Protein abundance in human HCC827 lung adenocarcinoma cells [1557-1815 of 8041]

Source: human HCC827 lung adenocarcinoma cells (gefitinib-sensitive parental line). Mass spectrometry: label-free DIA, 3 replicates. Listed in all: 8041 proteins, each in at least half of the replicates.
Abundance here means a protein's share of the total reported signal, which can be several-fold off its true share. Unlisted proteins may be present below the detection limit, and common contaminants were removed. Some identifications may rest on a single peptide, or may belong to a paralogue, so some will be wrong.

| Gene name | Description | Amount (%) | Detected in |
| --- | --- | --- | --- |
| TMEM126A | Transmembrane protein 126A | 0.012 | 3/3 |
| CSNK2A1 | Casein kinase II subunit alpha | 0.012 | 3/3 |
| EP400 | E1A-binding protein p400 | 0.012 | 3/3 |
| USP7 | Ubiquitin carboxyl-terminal hydrolase 7 | 0.012 | 3/3 |
| CMTR1 | Cap-specific mRNA (nucleoside-2'-O-)-methyltransferase 1 | 0.012 | 3/3 |
| ALCAM | CD166 antigen | 0.012 | 3/3 |
| SOAT1 | Sterol O-acyltransferase 1 | 0.012 | 3/3 |
| SNRPC | U1 small nuclear ribonucleoprotein C | 0.012 | 3/3 |
| SYNGR2 | Synaptogyrin-2 | 0.012 | 3/3 |
| LONP1 | Lon protease homolog, mitochondrial | 0.012 | 3/3 |
| CDC23 | Cell division cycle protein 23 homolog | 0.012 | 3/3 |
| S100A9 | Protein S100-A9 | 0.012 | 3/3 |
| MMS19 | MMS19 nucleotide excision repair protein homolog | 0.012 | 3/3 |
| PRKAR2A | cAMP-dependent protein kinase type II-alpha regulatory subunit | 0.012 | 3/3 |
| LSM3 | U6 snRNA-associated Sm-like protein LSm3 | 0.012 | 3/3 |
| SAMD9 | Sterile alpha motif domain-containing protein 9 | 0.012 | 3/3 |
| KIF21A | Kinesin-like protein KIF21A | 0.012 | 3/3 |
| FARSB | Phenylalanine--tRNA ligase beta subunit | 0.012 | 3/3 |
| FBXO38 | F-box only protein 38 | 0.012 | 3/3 |
| MORF4L1 | Mortality factor 4-like protein 1 | 0.012 | 3/3 |
| POLRMT | DNA-directed RNA polymerase, mitochondrial | 0.012 | 3/3 |
| DUT | Deoxyuridine 5'-triphosphate nucleotidohydrolase, mitochondrial | 0.012 | 3/3 |
| PTPRK | Receptor-type tyrosine-protein phosphatase kappa | 0.012 | 3/3 |
| NCAPD2 | Condensin complex subunit 1 | 0.012 | 3/3 |
| ECD | Protein ecdysoneless homolog | 0.012 | 3/3 |
| COX6A1 | Cytochrome c oxidase subunit 6A1, mitochondrial | 0.012 | 3/3 |
| PNKP | Bifunctional polynucleotide phosphatase/kinase | 0.012 | 3/3 |
| NAGK | N-acetyl-D-glucosamine kinase | 0.012 | 3/3 |
| ZMPSTE24 | CAAX prenyl protease 1 homolog | 0.012 | 3/3 |
| SLC27A4 | Long-chain fatty acid transport protein 4 | 0.012 | 3/3 |
| SREK1 | Splicing regulatory glutamine/lysine-rich protein 1 | 0.012 | 3/3 |
| GFM1 | Elongation factor G, mitochondrial | 0.012 | 3/3 |
| GGCT | Gamma-glutamylcyclotransferase | 0.012 | 3/3 |
| SMG1 | Serine/threonine-protein kinase SMG1 | 0.012 | 3/3 |
| UTP18 | U3 small nucleolar RNA-associated protein 18 homolog | 0.012 | 3/3 |
| ATXN10 | Ataxin-10 | 0.012 | 3/3 |
| TEP1 | Telomerase protein component 1 | 0.012 | 3/3 |
| RPAP2 | Putative RNA polymerase II subunit B1 CTD phosphatase RPAP2 | 0.012 | 3/3 |
| BRIX1 | Ribosome biogenesis protein BRX1 homolog | 0.012 | 3/3 |
| AKAP1 | A-kinase anchor protein 1, mitochondrial | 0.012 | 3/3 |
| OCRL | Inositol polyphosphate 5-phosphatase OCRL | 0.012 | 3/3 |
| VDAC3 | Non-selective voltage-gated ion channel VDAC3 | 0.012 | 3/3 |
| ATP5ME | ATP synthase F(0) complex subunit e, mitochondrial | 0.012 | 3/3 |
| WDR70 | WD repeat-containing protein 70 | 0.012 | 3/3 |
| PPP1R14C | Protein phosphatase 1 regulatory subunit 14C | 0.012 | 3/3 |
| RIPK1 | Receptor-interacting serine/threonine-protein kinase 1 | 0.012 | 3/3 |
| PPID | Peptidyl-prolyl cis-trans isomerase D | 0.012 | 3/3 |
| BTF3L4 | Transcription factor BTF3 homolog 4 | 0.012 | 3/3 |
| RAD9A | Cell cycle checkpoint control protein RAD9A | 0.012 | 3/3 |
| NUP93 | Nuclear pore complex protein Nup93 | 0.012 | 3/3 |
| PTRH2 | Peptidyl-tRNA hydrolase 2, mitochondrial | 0.012 | 3/3 |
| PDS5B | Sister chromatid cohesion protein PDS5 homolog B | 0.012 | 3/3 |
| SLAIN2 | SLAIN motif-containing protein 2 | 0.012 | 3/3 |
| PUS1 | Pseudouridylate synthase 1 homolog | 0.011 | 3/3 |
| DDX23 | Probable ATP-dependent RNA helicase DDX23 | 0.011 | 3/3 |
| PKP3 | Plakophilin-3 | 0.011 | 3/3 |
| NT5DC3 | 5'-nucleotidase domain-containing protein 3 | 0.011 | 3/3 |
| SEC23A | Protein transport protein Sec23A | 0.011 | 3/3 |
| TXNRD2 | Thioredoxin reductase 2, mitochondrial | 0.011 | 3/3 |
| PAGR1 | PAXIP1-associated glutamate-rich protein 1 | 0.011 | 2/3 |
| PGRMC2 | Membrane-associated progesterone receptor component 2 | 0.011 | 3/3 |
| RTF1 | RNA polymerase-associated protein RTF1 homolog | 0.011 | 3/3 |
| CDK1 | Cyclin-dependent kinase 1 | 0.011 | 3/3 |
| RFC1 | Replication factor C subunit 1 | 0.011 | 3/3 |
| IDH3G | Isocitrate dehydrogenase [NAD] subunit gamma, mitochondrial | 0.011 | 3/3 |
| PSIP1 | PC4 and SFRS1-interacting protein | 0.011 | 3/3 |
| ITGB2 | Integrin beta-2 | 0.011 | 3/3 |
| PPP4R1 | Serine/threonine-protein phosphatase 4 regulatory subunit 1 | 0.011 | 3/3 |
| SCAMP1 | Secretory carrier-associated membrane protein 1 | 0.011 | 3/3 |
| DLG3 | Disks large homolog 3 | 0.011 | 3/3 |
| DCAF13 | DDB1- and CUL4-associated factor 13 | 0.011 | 3/3 |
| PDS5A | Sister chromatid cohesion protein PDS5 homolog A | 0.011 | 3/3 |
| S100A13 | Protein S100-A13 | 0.011 | 3/3 |
| FEN1 | Flap endonuclease 1 | 0.011 | 3/3 |
| HNRNPUL1 | Heterogeneous nuclear ribonucleoprotein U-like protein 1 | 0.011 | 3/3 |
| TAF15 | TATA-binding protein-associated factor 2N | 0.011 | 3/3 |
| DDX18 | ATP-dependent RNA helicase DDX18 | 0.011 | 3/3 |
| ASF1A | Histone chaperone ASF1A | 0.011 | 3/3 |
| POFUT1 | GDP-fucose protein O-fucosyltransferase 1 | 0.011 | 3/3 |
| PDHB | Pyruvate dehydrogenase E1 component subunit beta, mitochondrial | 0.011 | 3/3 |
| GATD1 | Glutamine amidotransferase-like class 1 domain-containing protein 1 | 0.011 | 3/3 |
| CYLD | Ubiquitin carboxyl-terminal hydrolase CYLD | 0.011 | 2/3 |
| PSMD3 | 26S proteasome non-ATPase regulatory subunit 3 | 0.011 | 3/3 |
| BCAS2 | Pre-mRNA-splicing factor SPF27 | 0.011 | 3/3 |
| AGFG1 | Arf-GAP domain and FG repeat-containing protein 1 | 0.011 | 3/3 |
| SRSF10 | Serine/arginine-rich splicing factor 10 | 0.011 | 3/3 |
| ARFIP1 | Arfaptin-1 | 0.011 | 3/3 |
| TFB2M | Dimethyladenosine transferase 2, mitochondrial | 0.011 | 3/3 |
| DNAJB1 | DnaJ homolog subfamily B member 1 | 0.011 | 3/3 |
| PALLD | Palladin | 0.011 | 3/3 |
| NT5DC1 | 5'-nucleotidase domain-containing protein 1 | 0.011 | 3/3 |
| MAD1L1 | Mitotic spindle assembly checkpoint protein MAD1 | 0.011 | 3/3 |
| MAP1S | Microtubule-associated protein 1S | 0.011 | 3/3 |
| CTH | Cystathionine gamma-lyase | 0.011 | 3/3 |
| PON2 | Serum paraoxonase/arylesterase 2 | 0.011 | 3/3 |
| GSTO1 | Glutathione S-transferase omega-1 | 0.011 | 3/3 |
| CLASP2 | CLIP-associating protein 2 | 0.011 | 3/3 |
| CHMP2B | Charged multivesicular body protein 2b | 0.011 | 3/3 |
| NDUFA4 | Cytochrome c oxidase subunit NDUFA4 | 0.011 | 3/3 |
| CACUL1 | CDK2-associated and cullin domain-containing protein 1 | 0.011 | 3/3 |
| RPS6KA4 | Ribosomal protein S6 kinase alpha-4 | 0.011 | 3/3 |
| ADNP | Activity-dependent neuroprotector homeobox protein | 0.011 | 3/3 |
| ITGA6 | Integrin alpha-6 | 0.011 | 3/3 |
| SERPINH1 | Serpin H1 | 0.011 | 3/3 |
| PUS7 | Pseudouridylate synthase 7 homolog | 0.011 | 3/3 |
| GPX4 | Phospholipid hydroperoxide glutathione peroxidase GPX4 | 0.011 | 3/3 |
| LAMB3 | Laminin subunit beta-3 | 0.011 | 3/3 |
| SEC23B | Protein transport protein Sec23B | 0.011 | 3/3 |
| PIN1 | Peptidyl-prolyl cis-trans isomerase NIMA-interacting 1 | 0.011 | 3/3 |
| PYGO2 | Pygopus homolog 2 | 0.011 | 3/3 |
| TCERG1 | Transcription elongation regulator 1 | 0.011 | 3/3 |
| ECI1 | Enoyl-CoA delta isomerase 1, mitochondrial | 0.011 | 3/3 |
| COPG1 | Coatomer subunit gamma-1 | 0.011 | 3/3 |
| ASB6 | Ankyrin repeat and SOCS box protein 6 | 0.011 | 3/3 |
| HINT3 | Adenosine 5'-monophosphoramidase HINT3 | 0.011 | 3/3 |
| TMED4 | Transmembrane emp24 domain-containing protein 4 | 0.011 | 3/3 |
| CZIB | CXXC motif containing zinc binding protein | 0.011 | 3/3 |
| FERMT1 | Fermitin family homolog 1 | 0.011 | 3/3 |
| RAE1 | mRNA export factor RAE1 | 0.011 | 3/3 |
| ELOB | Elongin-B | 0.011 | 3/3 |
| TPBG | Trophoblast glycoprotein | 0.011 | 3/3 |
| PANK2 | Pantothenate kinase 2, mitochondrial | 0.011 | 3/3 |
| TPX2 | Targeting protein for Xklp2 | 0.011 | 3/3 |
| GALNT1 | Polypeptide N-acetylgalactosaminyltransferase 1 | 0.011 | 3/3 |
| GATD3 | Glutamine amidotransferase-like class 1 domain-containing protein 3, mitochondrial | 0.011 | 3/3 |
| ERICH1 | Glutamate-rich protein 1 | 0.011 | 3/3 |
| TSPO | Translocator protein | 0.011 | 3/3 |
| THRAP3 | Thyroid hormone receptor-associated protein 3 | 0.011 | 3/3 |
| POLD1 | DNA polymerase delta catalytic subunit | 0.011 | 3/3 |
| SLFN5 | Schlafen family member 5 | 0.011 | 3/3 |
| ASAH1 | Acid ceramidase | 0.011 | 3/3 |
| ATP6V1C1 | V-type proton ATPase subunit C 1 | 0.011 | 3/3 |
| CLNS1A | Methylosome subunit pICln | 0.011 | 3/3 |
| FOCAD | Focadhesin | 0.011 | 3/3 |
| MAPK8IP3 | C-Jun-amino-terminal kinase-interacting protein 3 | 0.011 | 3/3 |
| NARS2 | Asparaginyl-tRNA synthetase | 0.011 | 3/3 |
| EIF3J | Eukaryotic translation initiation factor 3 subunit J | 0.011 | 3/3 |
| VPS26A | Vacuolar protein sorting-associated protein 26A | 0.011 | 3/3 |
| PTPN11 | Tyrosine-protein phosphatase non-receptor type 11 | 0.011 | 3/3 |
| ARHGEF1 | Rho guanine nucleotide exchange factor 1 | 0.011 | 3/3 |
| YARS1 | Tyrosine--tRNA ligase, cytoplasmic | 0.011 | 3/3 |
| KPNA4 | Importin subunit alpha-3 | 0.011 | 3/3 |
| TSPYL1 | Testis-specific Y-encoded-like protein 1 | 0.011 | 3/3 |
| DDX31 | ATP-dependent DNA helicase DDX31 | 0.011 | 3/3 |
| ACTR5 | Actin-related protein 5 | 0.011 | 3/3 |
| UBL4A | Ubiquitin-like protein 4A | 0.011 | 3/3 |
| LYPLAL1 | Lysophospholipase-like protein 1 | 0.011 | 3/3 |
| PDXK | Pyridoxal kinase | 0.011 | 3/3 |
| EMC6 | ER membrane protein complex subunit 6 | 0.011 | 3/3 |
| LRIF1 | Ligand-dependent nuclear receptor-interacting factor 1 | 0.011 | 3/3 |
| HMBS | Porphobilinogen deaminase | 0.011 | 3/3 |
| DPY30 | Protein dpy-30 homolog | 0.011 | 3/3 |
| TELO2 | Telomere length regulation protein TEL2 homolog | 0.011 | 3/3 |
| CBX1 | Chromobox protein homolog 1 | 0.011 | 3/3 |
| ESYT2 | Extended synaptotagmin-2 | 0.011 | 3/3 |
| NCAPG | Condensin complex subunit 3 | 0.011 | 3/3 |
| TIMM9 | Mitochondrial import inner membrane translocase subunit Tim9 | 0.011 | 3/3 |
| CSDE1 | Cold shock domain-containing protein E1 | 0.011 | 3/3 |
| PSMB6 | Proteasome subunit beta type-6 | 0.011 | 3/3 |
| MRE11 | Double-strand break repair protein MRE11 | 0.011 | 3/3 |
| CPVL | Probable serine carboxypeptidase CPVL | 0.011 | 3/3 |
| VPS16 | Vacuolar protein sorting-associated protein 16 homolog | 0.011 | 3/3 |
| AP1B1 | AP-1 complex subunit beta-1 | 0.011 | 3/3 |
| MFSD10 | Major facilitator superfamily domain-containing protein 10 | 0.011 | 3/3 |
| MARS1 | Methionine--tRNA ligase, cytoplasmic | 0.011 | 3/3 |
| EML2 | Echinoderm microtubule-associated protein-like 2 | 0.011 | 3/3 |
| SCRIB | Protein scribble homolog | 0.011 | 3/3 |
| KPNA6 | Importin subunit alpha-7 | 0.011 | 3/3 |
| TRAPPC13 | Trafficking protein particle complex subunit 13 | 0.011 | 3/3 |
| COX6B1 | Cytochrome c oxidase subunit 6B1 | 0.011 | 3/3 |
| PITHD1 | PITH domain-containing protein 1 | 0.011 | 3/3 |
| IGF2BP2 | Insulin-like growth factor 2 mRNA-binding protein 2 | 0.011 | 3/3 |
| SEC31A | Protein transport protein Sec31A | 0.011 | 3/3 |
| STRN4 | Striatin-4 | 0.011 | 3/3 |
| STAM | Signal transducing adapter molecule 1 | 0.011 | 3/3 |
| WDR4 | tRNA (guanine-N(7)-)-methyltransferase non-catalytic subunit WDR4 | 0.011 | 3/3 |
| PRKAG1 | 5'-AMP-activated protein kinase subunit gamma-1 | 0.011 | 3/3 |
| CHORDC1 | Cysteine and histidine-rich domain-containing protein 1 | 0.011 | 3/3 |
| RLIG1 | RNA ligase 1 | 0.011 | 3/3 |
| TNFRSF21 | Tumor necrosis factor receptor superfamily member 21 | 0.011 | 3/3 |
| MIB1 | E3 ubiquitin-protein ligase MIB1 | 0.011 | 3/3 |
| SRA1 | Steroid receptor RNA activator 1 | 0.011 | 3/3 |
| TMEM33 | Transmembrane protein 33 | 0.011 | 3/3 |
| UPF2 | Regulator of nonsense transcripts 2 | 0.011 | 3/3 |
| CRK | Adapter molecule crk | 0.011 | 3/3 |
| LPP | Lipoma-preferred partner | 0.011 | 3/3 |
| SAFB2 | Scaffold attachment factor B2 | 0.011 | 3/3 |
| STK24 | Serine/threonine-protein kinase 24 | 0.011 | 3/3 |
| GOLGA4 | Golgin subfamily A member 4 | 0.011 | 3/3 |
| EXOC6 | Exocyst complex component 6 | 0.01 | 3/3 |
| NOCT | Nocturnin | 0.01 | 3/3 |
| CTSA | Lysosomal protective protein | 0.01 | 3/3 |
| JPH1 | Junctophilin-1 | 0.01 | 3/3 |
| ABHD16A | Phosphatidylserine lipase ABHD16A | 0.01 | 3/3 |
| PGD | 6-phosphogluconate dehydrogenase, decarboxylating | 0.01 | 3/3 |
| CLUH | Clustered mitochondria protein homolog | 0.01 | 3/3 |
| NCEH1 | Neutral cholesterol ester hydrolase 1 | 0.01 | 3/3 |
| ACTR3 | Actin-related protein 3 | 0.01 | 3/3 |
| ACAD8 | Isobutyryl-CoA dehydrogenase, mitochondrial | 0.01 | 3/3 |
| MRPL43 | Large ribosomal subunit protein mL43 | 0.01 | 3/3 |
| PLEKHF2 | Pleckstrin homology domain-containing family F member 2 | 0.01 | 3/3 |
| DLG1 | Disks large homolog 1 | 0.01 | 3/3 |
| IVD | Isovaleryl-CoA dehydrogenase, mitochondrial | 0.01 | 3/3 |
| RNPEP | Aminopeptidase B | 0.01 | 3/3 |
| ANO10 | Anoctamin-10 | 0.01 | 3/3 |
| MLKL | Mixed lineage kinase domain-like protein | 0.01 | 3/3 |
| GAA | Lysosomal alpha-glucosidase | 0.01 | 3/3 |
| CHM | Rab proteins geranylgeranyltransferase component A 1 | 0.01 | 3/3 |
| RDX | Radixin | 0.01 | 3/3 |
| SEC62 | Translocation protein SEC62 | 0.01 | 3/3 |
| EML3 | Echinoderm microtubule-associated protein-like 3 | 0.01 | 3/3 |
| HDAC6 | Protein deacetylase HDAC6 | 0.01 | 3/3 |
| PFDN6 | Prefoldin subunit 6 | 0.01 | 3/3 |
| PSMC5 | 26S proteasome regulatory subunit 8 | 0.01 | 3/3 |
| CXXC1 | CXXC-type zinc finger protein 1 | 0.01 | 3/3 |
| LIN54 | Protein lin-54 homolog | 0.01 | 3/3 |
| LRRFIP1 | Leucine-rich repeat flightless-interacting protein 1 | 0.01 | 3/3 |
| PIGT | GPI-anchor transamidase component PIGT | 0.01 | 3/3 |
| UQCRC2 | Cytochrome b-c1 complex subunit 2, mitochondrial | 0.01 | 3/3 |
| HTATSF1 | 17S U2 SnRNP complex component HTATSF1 | 0.01 | 3/3 |
| EHMT1 | Histone-lysine N-methyltransferase EHMT1 | 0.01 | 3/3 |
| PELP1 | Proline-, glutamic acid- and leucine-rich protein 1 | 0.01 | 3/3 |
| NRDC | Nardilysin | 0.01 | 3/3 |
| CHMP4B | Charged multivesicular body protein 4b | 0.01 | 3/3 |
| ZNF318 | Zinc finger protein 318 | 0.01 | 3/3 |
| PICALM | Phosphatidylinositol-binding clathrin assembly protein | 0.01 | 3/3 |
| PTTG1IP | Pituitary tumor-transforming gene 1 protein-interacting protein | 0.01 | 3/3 |
| ABCF1 | ATP-binding cassette sub-family F member 1 | 0.01 | 3/3 |
| PFDN1 | Prefoldin subunit 1 | 0.01 | 3/3 |
| MRPS7 | Small ribosomal subunit protein uS7m | 0.01 | 3/3 |
| SURF4 | Surfeit locus protein 4 | 0.01 | 3/3 |
| NMT1 | Glycylpeptide N-tetradecanoyltransferase 1 | 0.01 | 3/3 |
| SF3A1 | Splicing factor 3A subunit 1 | 0.01 | 3/3 |
| ZNF667 | Zinc finger protein 667 | 0.01 | 3/3 |
| EXPH5 | Exophilin-5 | 0.01 | 3/3 |
| MRPS25 | Small ribosomal subunit protein mS25 | 0.01 | 3/3 |
| PDCD6IP | Programmed cell death 6-interacting protein | 0.01 | 3/3 |
| UBE2I | SUMO-conjugating enzyme UBC9 | 0.01 | 3/3 |
| GDAP2 | Ganglioside-induced differentiation-associated protein 2 | 0.01 | 3/3 |
| UROD | Uroporphyrinogen decarboxylase | 0.01 | 3/3 |
| LATS1 | Serine/threonine-protein kinase LATS1 | 0.01 | 3/3 |
| HRAS | GTPase HRas | 0.01 | 3/3 |
| YTHDC2 | 3'-5' RNA helicase YTHDC2 | 0.01 | 3/3 |
| MYO1D | Unconventional myosin-Id | 0.01 | 3/3 |
| RPS6KA1 | Ribosomal protein S6 kinase alpha-1 | 0.01 | 3/3 |
| FUNDC2 | FUN14 domain-containing protein 2 | 0.01 | 3/3 |
| MRPL33 | Large ribosomal subunit protein bL33m | 0.01 | 3/3 |
| WDR89 | WD repeat-containing protein 89 | 0.01 | 3/3 |
| UGP2 | UTP--glucose-1-phosphate uridylyltransferase | 0.01 | 3/3 |
| COLGALT1 | Procollagen galactosyltransferase 1 | 0.01 | 3/3 |
| MYH14 | Myosin-14 | 0.01 | 3/3 |
| CNIH4 | Protein cornichon homolog 4 | 0.01 | 3/3 |
| RAF1 | RAF proto-oncogene serine/threonine-protein kinase | 0.01 | 3/3 |
| HADHB | Trifunctional enzyme subunit beta, mitochondrial | 0.01 | 3/3 |
| MYG1 | MYG1 exonuclease | 0.01 | 3/3 |
| PGLS | 6-phosphogluconolactonase | 0.01 | 3/3 |
| GOLGA3 | Golgin subfamily A member 3 | 0.01 | 3/3 |
| UQCRH | Cytochrome b-c1 complex subunit 6, mitochondrial | 0.01 | 3/3 |
| STK26 | Serine/threonine-protein kinase 26 | 0.01 | 3/3 |